# Proteome of isolated cilia from wild-type Chlamydomonas reinhardtii strain CC-124 [1-234 of 937]

Cilia (flagella) were detached from wild-type Chlamydomonas reinhardtii cells of strain CC-124 by pH shock and collected for label-free proteomics. The cells were grown in acetate-containing TAP medium under a light–dark cycle. The outer ciliary coat of this alga is dominated by the large N-glycosylated membrane glycoprotein FMG1B, a mucin-like protein long thought to mediate ciliary adhesion and gliding. In this study, cells lacking both FMG1 isoforms adhered more strongly and still glided normally, indicating that the coat is a protective layer that limits adhesion rather than conferring it.

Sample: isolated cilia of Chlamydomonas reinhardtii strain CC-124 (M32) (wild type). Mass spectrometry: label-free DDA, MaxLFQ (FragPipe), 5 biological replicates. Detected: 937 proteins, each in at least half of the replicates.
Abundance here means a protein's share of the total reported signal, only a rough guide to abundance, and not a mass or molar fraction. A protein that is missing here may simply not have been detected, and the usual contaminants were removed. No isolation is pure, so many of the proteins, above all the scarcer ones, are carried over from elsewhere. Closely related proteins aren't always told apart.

| rank | gene | protein name | share (%) | detected in |
| --- | --- | --- | --- | --- |
| 1 | TUBB1 | Tubulin beta-1/beta-2 chain | 18 | 5/5 |
| 2 | TUBA1 | Tubulin alpha-1 chain | 13 | 5/5 |
| 3 | FMG1B | Flagella Membrane Glycoprotein 1B aka Cre09.g392867_4532.5 | 6.3 | 5/5 |
| 4 | LIP1 | Lipase Domain Flagellar Associated Protein 12 aka Cre09.g390615_4532.1 | 2.7 | 5/5 |
| 5 | DAAK1 | ODA5-Associated Adenylate Kinase | 1.2 | 5/5 |
| 6 | ENO1 | Enolase aka Cre12.g513200_4532.1 | 1.2 | 5/5 |
| 7 | EEF1A3 | Putative eukaryotic translation initiation factor 1 alpha aka Cre06.g263450_4532.1 | 1.2 | 5/5 |
| 8 | PHOT | Phototropin | 0.72 | 5/5 |
| 9 | PF16 | Central pair associated protein aka Cre09.g394251.t1.1 | 0.7 | 5/5 |
| 10 | FAP102 | Flagellar Associated Protein 102 aka Cre09.g394200.t1.1 | 0.68 | 5/5 |
| 11 | FAP252 | Flagellar Associated Protein 252 aka Cre10.g466650.t1.2 | 0.68 | 5/5 |
| 12 | FAP115 | Flagellar Associated Protein 115 aka Cre02.g142126_4532.1 | 0.66 | 5/5 |
| 13 | RIB72 | Protofilament ribbon protein of flagellar microtubules aka Cre02.g091700_4532.1 | 0.65 | 5/5 |
| 14 | PACRG1 | Parkin Co-Regulated Gene Protein aka Cre02.g113400_4532.1 | 0.61 | 5/5 |
| 15 | CAM1 | __uncharacterized protein__ aka Cre03.g178150.t1.1 | 0.59 | 5/5 |
| 16 | FAP332 | Flagellar Associated Protein 332 aka Cre02.g142687_4532.1 | 0.55 | 5/5 |
| 17 | FAP24 | Flagellar Associated Protein 24 aka Cre02.g081050.t1.2 | 0.52 | 5/5 |
| 18 | CYN19-2 | Cyclophilin 19-2 aka Cre01.g002300.t1.2 | 0.51 | 5/5 |
| 19 | CHLREDRAFT_24358 | Tektin | 0.5 | 5/5 |
| 20 | DHC14 | Flagellar outer arm dynein heavy chain beta aka Cre09.g403800_4532.1 | 0.49 | 5/5 |
| 21 | CFAP20 | Cilia- and flagella-associated protein 20 | 0.49 | 5/5 |
| 22 | ICL1 | Isocitrate lyase aka Cre06.g282800_4532.1 | 0.47 | 5/5 |
| 23 | RSP9 | Radial Spoke Protein 9 aka Cre07.g330200.t1.2 | 0.46 | 5/5 |
| 24 | DHC13 | Outer Arm Dynein Heavy Chain alpha aka Cre03.g145127.t1.1 | 0.44 | 5/5 |
| 25 | DII4 | Actin | 0.43 | 5/5 |
| 26 | FAP52 | Flagellar Associated Protein 52 aka Cre12.g489750_4532.1 | 0.42 | 5/5 |
| 27 | RSP4 | Flagellar radial spoke protein 4 | 0.41 | 5/5 |
| 28 | DII1 | Flagellar inner arm dynein light chain p28 | 0.38 | 5/5 |
| 29 | CFAP126 | Protein Flattop homolog | 0.37 | 5/5 |
| 30 | DLL1 | Dynein 8 kDa light chain, flagellar outer arm | 0.35 | 5/5 |
| 31 | FAP174 | Flagellar Associated Protein 174 aka Cre02.g105950_4532.1 | 0.35 | 5/5 |
| 32 | CFAP45 | Cilia- and flagella-associated protein 45 | 0.33 | 5/5 |
| 33 | SSNA1 | Microtubule nucleation factor SSNA1 | 0.32 | 5/5 |
| 34 | MST1 | Mastigoneme-like flagellar protein aka Cre16.g650600_4532.1 | 0.32 | 5/5 |
| 35 | DHC15 | Flagellar outer arm dynein heavy chain gamma | 0.32 | 5/5 |
| 36 | FAP77 | Flagellar Associated Protein 77 | 0.31 | 5/5 |
| 37 | RSP1 | Flagellar radial spoke protein 1 | 0.31 | 5/5 |
| 38 | RIB43 | Flagellar protofilament ribbon protein 43 | 0.31 | 5/5 |
| 39 | FAP71 | Flagellar Associated Protein 71 aka Cre06.g261900.t1.2 | 0.31 | 5/5 |
| 40 | RSP7 | Radial Spoke Protein 7 aka Cre07.g347050_4532.1 | 0.3 | 5/5 |
| 41 | FAP33 | Flagellar Associated Protein 33 aka Cre14.g614850_4532.2 | 0.29 | 5/5 |
| 42 | RSP3 | Flagellar radial spoke protein 3 | 0.29 | 5/5 |
| 43 | RSP5 | Radial Spoke Protein 5 aka Cre12.g544000.t1.2 | 0.29 | 5/5 |
| 44 | RSP16 | Radial Spoke Protein 16 aka Cre12.g511050.t1.2 | 0.28 | 5/5 |
| 45 | FAP67 | Flagellar Associated Protein 67 aka Cre12.g558700_4532.1 | 0.28 | 5/5 |
| 46 | POC14 | 14-3-3-like protein | 0.27 | 5/5 |
| 47 | DCC1 | Outer Arm Dynein Docking Complex 1 aka Cre17.g703850_4532.1 | 0.27 | 5/5 |
| 48 | DIC1 | Flagellar outer dynein arm intermediate chain 1 aka Cre12.g536550_4532.1 | 0.27 | 5/5 |
| 49 | FAP170 | Flagellar Associated Protein 170 aka Cre02.g090050_4532.1 | 0.26 | 5/5 |
| 50 | FAP106 | Flagellar Associated Protein 106 aka Cre09.g393954_4532.1 | 0.26 | 5/5 |
| 51 | FAP39 | Flagellar Associated Protein 39 | 0.26 | 5/5 |
| 52 | RSP23 | Radial Spoke Protein 23 aka Cre16.g654300_4532.1 | 0.26 | 5/5 |
| 53 | AGG6 | Aggregation 6 aka Cre10.g456050.t2.1 | 0.25 | 5/5 |
| 54 | FAP1 | Flagellar Associated Protein 1 aka Cre02.g144450.t1.2 | 0.25 | 5/5 |
| 55 | RSP2 | Flagellar radial spoke protein 2 | 0.25 | 5/5 |
| 56 | DIC2 | Flagellar Outer Arm Dynein Intermediate Chain 2 aka Cre12.g506000.t1.2 | 0.24 | 5/5 |
| 57 | FAP7 | Flagellar Associated Protein 7 | 0.24 | 5/5 |
| 58 | SAH1 | S-Adenosyl homocysteine hydrolase aka Cre03.g204250_4532.2 | 0.24 | 5/5 |
| 59 | FAP103 | Flagellar Associated Protein 103 aka Cre16.g650550.t2.1 | 0.24 | 5/5 |
| 60 | FAP310 | Flagellar Associated Protein 310 aka Cre02.g077800_4532.1 | 0.22 | 5/5 |
| 61 | DLX2 | Dynein 14 kDa light chain, flagellar outer arm | 0.22 | 5/5 |
| 62 | FAP162 | Flagellar Associated Protein 162 aka Cre05.g233050.t1.2 | 0.21 | 5/5 |
| 63 | PYK3 | Pyruvate kinase 3 aka Cre05.g234700.t1.1 | 0.21 | 5/5 |
| 64 | DHC2 | Axonemal Dynein Heavy Chain 2 | 0.21 | 5/5 |
| 65 | DLX1 | Dynein 16 kDa light chain, flagellar outer arm | 0.21 | 5/5 |
| 66 | METE | Cobalamin-dependent methionine synthase | 0.21 | 5/5 |
| 67 | UBQ2 | Bi-ubiquitin aka Cre09.g396400.t1.2 | 0.21 | 5/5 |
| 68 | ODA1 | Outer dynein arm protein 1 | 0.21 | 5/5 |
| 69 | FAP90 | Flagellar Associated Protein 90 aka Cre10.g424250_4532.1 | 0.21 | 5/5 |
| 70 | DLE2 | Caltractin | 0.21 | 5/5 |
| 71 | FAP4 | Flagellar Associated Protein 4 aka Cre12.g549750_4532.1 | 0.2 | 5/5 |
| 72 | FAP31 | TPR-Repeat Flagellar Associated Protein 31 | 0.2 | 5/5 |
| 73 | HRP3 | Hydroxyproline-rich glycoprotein aka Cre10.g463350.t1.2 | 0.2 | 5/5 |
| 74 | FAP222 | Flagellar Associated Protein 222 aka Cre11.g467561.t1.1 | 0.2 | 5/5 |
| 75 | AGG4 | Aggregation 4 | 0.19 | 5/5 |
| 76 | FAP18 | Flagellar Associated Protein 18 aka Cre10.g450450.t1.2 | 0.19 | 5/5 |
| 77 | FAP274 | Flagellar Associated Protein 274 aka Cre15.g637050_4532.1 | 0.18 | 5/5 |
| 78 | LC1 | Dynein axonemal light chain 1 | 0.18 | 5/5 |
| 79 | CFAP53 | Cilia- and flagella-associated protein 53 | 0.18 | 5/5 |
| 80 | FAP112 | Flagellar Associated Protein 112 aka Cre02.g145850.t1.2 | 0.17 | 5/5 |
| 81 | FAP385 | Flagellar Associated Protein 385 aka Cre12.g495550.t1.2 | 0.17 | 5/5 |
| 82 | POC8 | -14-3-3 protein aka Cre06.g257500_4532.1 | 0.17 | 5/5 |
| 83 | FAP180 | Flagellar Associated Protein 180 | 0.17 | 5/5 |
| 84 | TRXH | Thioredoxin H-type | 0.17 | 5/5 |
| 85 | FAP34 | Ribbon binding 30 kDa microtuble inner protein aka Cre01.g017650.t1.2 | 0.17 | 5/5 |
| 86 | FAP303 | Flagellar Associated Protein 303 | 0.17 | 5/5 |
| 87 | PHC15 | Pherophorin-chlamydomonas homolog 15 | 0.17 | 5/5 |
| 88 | FAP56 | Flagellar Associated Protein 56 aka Cre03.g171900_4532.1 | 0.16 | 5/5 |
| 89 | FAP93 | Flagellar Associated Protein 93 aka Cre09.g389150.t1.2 | 0.16 | 5/5 |
| 90 | FAP96 | Flagellar Associated Protein 96 aka Cre03.g146127_4532.1 | 0.16 | 5/5 |
| 91 | FAP161 | Flagellar Associated Protein 161 aka Cre13.g564400_4532.1 | 0.16 | 5/5 |
| 92 | CGLD37 | glycine-rich RNA-binding protein aka Cre09.g392350_4532.2 | 0.16 | 5/5 |
| 93 | DLR1 | Outer Arm Dynein Light Chain 7 aka Cre08.g376550.t1.2 | 0.16 | 5/5 |
| 94 | FAP339 | Flagellar Associated Protein 276 aka Cre04.g216203.t1.1 | 0.16 | 5/5 |
| 95 | FAP215 | Flagellar Associated Protein 215 5-nucleotidase aka Cre03.g180450.t1.2 | 0.16 | 5/5 |
| 96 | FAP97 | Flagellar Associated Protein 97 aka Cre11.g477100_4532.1 | 0.16 | 5/5 |
| 97 | FAP86 | Flagellar Associated Protein 86 aka Cre08.g375050.t1.2 | 0.15 | 5/5 |
| 98 | DLT1 | Tctex-1-like Dynein Light Chain LC9 aka Cre10.g428850.t1.2 | 0.15 | 5/5 |
| 99 | FAP182 | Flagellar Associated Protein 182 aka Cre12.g485000.t1.1 | 0.15 | 5/5 |
| 100 | FAP346 | FAS Domain Flagellar Associated Protein 346 aka Cre12.g492600_4532.1 | 0.15 | 5/5 |
| 101 | FAP95 | Flagellar Associated Protein 95 aka Cre13.g573500.t1.2 | 0.15 | 5/5 |
| 102 | DLL2 | Dynein 11 kDa light chain, flagellar outer arm | 0.15 | 5/5 |
| 103 | FAP164 | Ankyrin Repeat Flagellar Associated Protein 164 | 0.15 | 5/5 |
| 104 | FAP191 | Flagellar Associated Protein191 | 0.14 | 5/5 |
| 105 | HSP70H | Heat shock protein 70H | 0.14 | 5/5 |
| 106 | FAP21 | Flagellar Associated Protein 21 | 0.14 | 5/5 |
| 107 | FAP127 | Flagellar Associated Protein 127 aka Cre17.g737100.t1.2 | 0.14 | 5/5 |
| 108 | FAP184 | Flagellar Associated Protein 184 aka Cre03.g160050.t1.2 | 0.14 | 5/5 |
| 109 | PRX2 | -2-cys Peroxiredoxin aka Cre02.g114600_4532.1 | 0.14 | 5/5 |
| 110 | FAP85 | Flagellar Associated Protein 85 aka Cre06.g283100_4532.1 | 0.14 | 5/5 |
| 111 | FAP212 | Flagellar Associated Protein 212 | 0.13 | 5/5 |
| 112 | FAP272 | Flagellar Associated Protein 272 similar to calmodulin aka Cre03.g178350.t1.1 | 0.13 | 5/5 |
| 113 | GPM1 | Phosphoglycerate mutase 1 | 0.13 | 5/5 |
| 114 | RSP6 | Flagellar radial spoke protein 6 | 0.13 | 5/5 |
| 115 | DHC10 | Dynein-1-beta heavy chain, flagellar inner arm I1 complex | 0.13 | 5/5 |
| 116 | FAP230 | Flagellar Associated Protein 230 aka Cre01.g012800.t1.1 | 0.13 | 5/5 |
| 117 | FAP188 | Flagellar Associated Protein 188 aka Cre08.g372350.t1.1 | 0.13 | 5/5 |
| 118 | FAP189 | Coiled-Coil Flagellar Associated Protein 189 aka Cre13.g584400.t1.2 | 0.13 | 5/5 |
| 119 | FAP166 | Flagellar Associated Protein 166 | 0.12 | 5/5 |
| 120 | DLR2 | Roadblock/LC7 Family Light Chain aka Cre12.g546400.t1.2 | 0.12 | 5/5 |
| 121 | RSP14 | Radial spoke protein 14 | 0.12 | 5/5 |
| 122 | DHC9 | Axonemal inner arm dynein heavy chain dynein c (monomeric) aka Cre02.g141606.t1.1 | 0.12 | 5/5 |
| 123 | FAP154 | Flagellar Associated Protein 154 | 0.12 | 5/5 |
| 124 | VLE1 | Sporangin aka Cre01.g049950_4532.1 | 0.12 | 5/5 |
| 125 | FAP210 | Flagellar Associated Protein 210 aka Cre02.g078550_4532.1 | 0.12 | 5/5 |
| 126 | EFG2 | Ribosomal protein S5/Elongation Factor G/III/V family protein aka Cre12.g516200.t1.2 | 0.12 | 5/5 |
| 127 | FAP172 | Flagellar Associated Protein 172 | 0.12 | 5/5 |
| 128 | FAP57 | Flagellar Associated Protein 57 aka Cre04.g217914.t2.1 | 0.12 | 5/5 |
| 129 | FAP291 | Flagellar Associated Protein 291 aka Cre08.g367550_4532.1 | 0.12 | 5/5 |
| 130 | FAP295 | Flagellar Associated Protein 295 | 0.12 | 5/5 |
| 131 | HSP70A | Heat shock protein 70A aka Cre08.g372100.t1.2 | 0.12 | 5/5 |
| 132 | DRC4 | Dynein regulatory complex subunit 4 | 0.12 | 5/5 |
| 133 | FAP107 | Flagellar Associated Protein 107 aka Cre11.g469000_4532.1 | 0.11 | 5/5 |
| 134 | RSP10 | Radial spoke protein 10 aka Cre01.g005450_4532.1 | 0.11 | 5/5 |
| 135 | FAP363 | Flagellar Associated protein 363 aka Cre12.g545850.t1.2 | 0.11 | 5/5 |
| 136 | FAP129 | Flagellar Associated Protein 129 | 0.11 | 5/5 |
| 137 | FAP273 | Flagellar Associated Protein 273 aka Cre03.g200950_4532.1 | 0.11 | 5/5 |
| 138 | FAP10 | Flagellar Associated Protein 10 aka Cre12.g505350_4532.1 | 0.11 | 5/5 |
| 139 | FAP70 | Flagellar Associated Protein 70 aka Cre07.g345400.t1.2 | 0.11 | 5/5 |
| 140 | FAP239 | Coiled-Coil Flagellar Associated Protein 239 aka Cre03.g145387_4532.1 | 0.11 | 5/5 |
| 141 | FAP306 | Ribbon binding 21 kDa microtuble inner protein aka Cre11.g467582.t1.1 | 0.11 | 5/5 |
| 142 | FAP6 | Flagellar Associated Protein 6 aka Cre01.g030200.t1.2 | 0.11 | 5/5 |
| 143 | CNK2 | NIMA-Related Kinase 2 aka Cre12.g560350_4532.1 | 0.11 | 5/5 |
| 144 | FAP104 | Flagellar Associated Protein 104 aka Cre05.g245701.t1.1 | 0.11 | 5/5 |
| 145 | FAP2 | TPR-domain Flagellar Associated Protein 2 | 0.1 | 5/5 |
| 146 | IFT81 | Intraflagellar transport protein 81 | 0.1 | 5/5 |
| 147 | FAP227 | Flagellar central pair-Associated Protein 227 aka Cre17.g729850.t1.2 | 0.1 | 5/5 |
| 148 | FAP117 | Flagellar Associated Protein 117 aka Cre12.g517050_4532.1 | 0.1 | 5/5 |
| 149 | LCI19 | Gamma hydroxybutyrate dehydrogenase aka Cre11.g467617_4532.1 | 0.1 | 4/5 |
| 150 | FAP42 | Flagellar Associated Protein 42 aka Cre12.g519950.t1.1 | 0.1 | 5/5 |
| 151 | DHC6 | Axonemal Dynein Heavy Chain 6 | 0.1 | 5/5 |
| 152 | FAP280 | Flagellar Associated Protein 280 transcriptional coactivator-like aka Cre02.g108450.t1.2 | 0.1 | 5/5 |
| 153 | EBP1 | Microtubule plus-end binding protein EB1 aka Cre17.g741200.t1.2 | 0.099 | 5/5 |
| 154 | KLP1 | Kinesin motor protein aka Cre02.g073750_4532.1 | 0.098 | 5/5 |
| 155 | FAP19 | Flagellar Associated Protein 19 aka Cre02.g076900_4532.1 | 0.096 | 5/5 |
| 156 | CPC1 | Central pair microtubule complex 1 aka Cre03.g183200.t1.2 | 0.096 | 5/5 |
| 157 | DHC1 | Inner Arm Dynein Heavy Chain 1/f-alpha heavy chain aka Cre12.g484250_4532.1 | 0.096 | 5/5 |
| 158 | FAP140 | Flagellar Associated Protein 140 aka Cre09.g390949_4532.1 | 0.095 | 5/5 |
| 159 | FAP197 | Flagellar Associated Protein 197 | 0.095 | 5/5 |
| 160 | FAP201 | Leucine Rich Repeat Flagellar Associated Protein 201 | 0.095 | 5/5 |
| 161 | RSP12 | Radial spoke protein 12 aka Cre02.g114700.t1.2 | 0.095 | 5/5 |
| 162 | FAP139 | Coiled-Coil Flagellar Associated Protein 139 | 0.095 | 5/5 |
| 163 | FAP198 | Flagellar Associated Protein 198 aka Cre09.g403200.t1.2 | 0.095 | 5/5 |
| 164 | FAP255 | Flagellar Associated Protein 255 aka Cre02.g095110_4532.1 | 0.094 | 5/5 |
| 165 | PF20 | WD-repeat protein of flagellum central pair | 0.094 | 5/5 |
| 166 | FAP208 | Ankyrin Repeat Flagellar Associated Protein 208 | 0.094 | 5/5 |
| 167 | FAP68 | Flagellar Associated Protein 68 aka Cre01.g015850_4532.1 | 0.094 | 5/5 |
| 168 | IFT38 | Intraflagellar Transport Protein 38 aka Cre17.g721250_4532.1 | 0.093 | 5/5 |
| 169 | FAP83 | Flagellar Associated Protein 83 aka Cre12.g484900.t1.2 | 0.092 | 5/5 |
| 170 | FAP152 | Flagellar Associated Protein 152 | 0.092 | 5/5 |
| 171 | HYDIN1 | Hydrocephalus 3-Like Protein Hydin aka Cre01.g025400_4532.1 | 0.09 | 5/5 |
| 172 | PF6 | Flagellar central pair-associated protein aka Cre10.g434400_4532.1 | 0.09 | 5/5 |
| 173 | DHC7 | Axonemal Dynein Heavy Chain 7 aka Cre14.g627576.t1.1 | 0.09 | 5/5 |
| 174 | FAP236 | Flagellar Associated Protein 236 aka Cre06.g278194_4532.1 | 0.089 | 5/5 |
| 175 | CFAP61 | Cilia- and flagella-associated protein 61 | 0.089 | 5/5 |
| 176 | FAP43 | Flagellar Associated Protein 43 aka Cre16.g691440_4532.1 | 0.089 | 5/5 |
| 177 | FAP143 | Flagellar Associated Protein 143 aka Cre02.g095149_4532.1 | 0.089 | 5/5 |
| 178 | IFT80 | Intraflagellar transport protein 80 aka Cre03.g204150.t1.2 | 0.088 | 5/5 |
| 179 | FAP205 | Flagellar Associated Protein 205 aka Cre05.g238280_4532.1 | 0.088 | 5/5 |
| 180 | IFT122 | Intraflagellar Transport Protein aka Cre01.g065822.t1.1 | 0.088 | 5/5 |
| 181 | IFT88 | Intraflagellar Transport Protein 88 aka Cre07.g335750.t1.1 | 0.088 | 5/5 |
| 182 | FAP141 | Flagellar Associated Protein 141 | 0.088 | 5/5 |
| 183 | FAP206 | Flagellar Associated Protein 206 | 0.086 | 5/5 |
| 184 | FAP15 | Protein Phosphatase type-1 aka Cre06.g292550.t1.2 | 0.085 | 5/5 |
| 185 | FAP91 | Flagellar Associated Protein 91 aka Cre07.g330700.t1.2 | 0.085 | 5/5 |
| 186 | FAP251 | Flagellar Associated Protein 251 aka Cre03.g185650.t1.2 | 0.084 | 5/5 |
| 187 | IFT172 | Intraflagellar transport protein 172 | 0.084 | 5/5 |
| 188 | FAP125 | Flagellar Associated Protein 125 aka Cre12.g546100_4532.1 | 0.083 | 5/5 |
| 189 | ARL3 | ADP-ribosylation factor-like protein 3 | 0.082 | 5/5 |
| 190 | FAP44 | Flagellar Associated Protein 44 | 0.082 | 5/5 |
| 191 | MAPK7 | Mitogen-Activated Protein Kinase aka Cre16.g661100_4532.1 | 0.082 | 5/5 |
| 192 | PHC2 | Pherophorin-chlamydomonas homolog 2 | 0.081 | 5/5 |
| 193 | FAP253 | Flagellar Associated Protein 253 aka Cre12.g502000.t1.2 | 0.08 | 5/5 |
| 194 | FAP109 | EF-Hand Containing Flagellar Associated Protein 109 aka Cre01.g034550.t1.2 | 0.079 | 5/5 |
| 195 | FAP98 | Flagellar Associated Protein 98 aka Cre14.g629200_4532.2 | 0.078 | 5/5 |
| 196 | FAP148 | Cation Channel Domain Flagellar Associated Protein 148 aka Cre10.g434600.t1.2 | 0.078 | 5/5 |
| 197 | DRC9 | Nexin-dynein regulatory complex 9 aka Cre01.g025450.t1.2 | 0.078 | 5/5 |
| 198 | FAP220 | Flagellar Associated Protein 220 | 0.078 | 5/5 |
| 199 | FKB12 | Peptidyl-prolyl cis-trans isomerase FKBP-type Flagellar Associated aka Cre13.g586300_4532.1 | 0.077 | 5/5 |
| 200 | CHLRE_01g004124v5 | TmcB/TmcC TPR repeats domain-containing protein | 0.077 | 5/5 |
| 201 | DRC7 | Nexin-dynein regulatory complex 7 aka Cre14.g612700.t1.2 | 0.077 | 5/5 |
| 202 | FAP380 | Flagellar Associated Membrane Protein 380 aka Cre01.g010400_4532.1 | 0.077 | 5/5 |
| 203 | DLL3 | Outer Arm Dynein Light Chain aka Cre12.g527800.t1.1 | 0.076 | 5/5 |
| 204 | FAP73 | Cilia- and flagella-associated protein 73 | 0.076 | 5/5 |
| 205 | FAP144 | Flagellar Associated Protein 144 aka Cre02.g095072.t1.1 | 0.076 | 5/5 |
| 206 | DHC8 | Axonemal Dynein Heavy Chain 8 aka Cre16.g685450_4532.1 | 0.076 | 5/5 |
| 207 | DLT2 | Flagellar Outer Arm Dynein Light Chain 2 aka Cre12.g527750.t1.2 | 0.076 | 5/5 |
| 208 | FAP114 | Coiled-Coil Flagellar Associated Protein 114 aka Cre09.g389282.t1.1 | 0.076 | 5/5 |
| 209 | DRC3 | Dynein regulatory complex subunit 3 | 0.075 | 5/5 |
| 210 | IFT74 | Intraflagellar transport protein 74 | 0.075 | 5/5 |
| 211 | FAP59 | Flagellar Associated Protein 59 aka Cre17.g701250.t1.2 | 0.075 | 5/5 |
| 212 | FAP128 | Flagellar Associated Protein 128 aka Cre12.g498200_4532.1 | 0.074 | 5/5 |
| 213 | IFT52 | Intraflagellar transport protein 52 aka Cre04.g219250.t1.2 | 0.074 | 5/5 |
| 214 | DRC2 | Dynein regulatory complex subunit 2 | 0.073 | 5/5 |
| 215 | IDH3 | Isocitrate dehydrogenase NADP-dependent | 0.072 | 5/5 |
| 216 | FAP55 | Flagellar Associated Protein 55 aka Cre03.g161550.t1.2 | 0.072 | 5/5 |
| 217 | FAP325 | Flagellar Associated Protein 325 | 0.072 | 5/5 |
| 218 | RSP8 | Radial spoke protein 8 aka Cre02.g078600.t1.2 | 0.071 | 4/5 |
| 219 | IC140 | Flagellar Inner Arm Dynein I1/f Intermediate Chain aka Cre16.g674515_4532.1 | 0.071 | 5/5 |
| 220 | GSK3 | Glycogen Synthase Kinase 3 | 0.071 | 5/5 |
| 221 | IFT140 | Intraflagellar Transport Protein 140 aka Cre08.g362650.t1.1 | 0.071 | 5/5 |
| 222 | FAP11 | Flagellar Associated Protein 11 | 0.07 | 5/5 |
| 223 | FAP48 | Ryanodine-inositol 1 4 5-triphosphate receptor Ca2+ channel aka Cre16.g665450.t1.1 | 0.07 | 5/5 |
| 224 | FAP9 | Intraflagellar transport protein 22 | 0.069 | 5/5 |
| 225 | CHLRE_19g750597v5 | Conserved Serine/Threonine Protein Kinase | 0.069 | 5/5 |
| 226 | DRC11 | Nexin-dynein regulatory complex 11 aka Cre07.g325762_4532.1 | 0.069 | 5/5 |
| 227 | FAP165 | Flagellar Associated Protein 165 | 0.069 | 5/5 |
| 228 | CDPK9 | Calcium/calmodulin-dependent protein kinase aka Cre07.g328900.t1.2 | 0.069 | 5/5 |
| 229 | IFT25 | Intraflagellar transport protein 25 | 0.068 | 5/5 |
| 230 | PKD2 | Polycystin-2 aka Cre17.g715300.t1.2 | 0.068 | 5/5 |
| 231 | FAP35 | Flagellar Associated Protein 35 aka Cre16.g657650_4532.1 | 0.067 | 5/5 |
| 232 | FAP195 | Flagellar Associated Protein 195 | 0.067 | 5/5 |
| 233 | FAP138 | Coiled-Coil Flagellar Associated Protein 138 aka Cre14.g632350_4532.1 | 0.066 | 5/5 |
| 234 | FAP238 | Flagellar Associated Protein 238 aka Cre12.g509350_4532.1 | 0.065 | 5/5 |

Alpha- and beta-tubulin lead the list, followed by the coat glycoprotein FMG1B, and much of the remainder is axonemal machinery such as radial spoke proteins, outer-arm dynein heavy and light chains, the docking complex, protofilament ribbon proteins (RIB72, RIB43) and tektin. Enolase and phototropin sit high, consistent with earlier reports of both in Chlamydomonas flagella. Isocitrate lyase is a cell-body enzyme and may reflect some carryover from the deflagellated cells.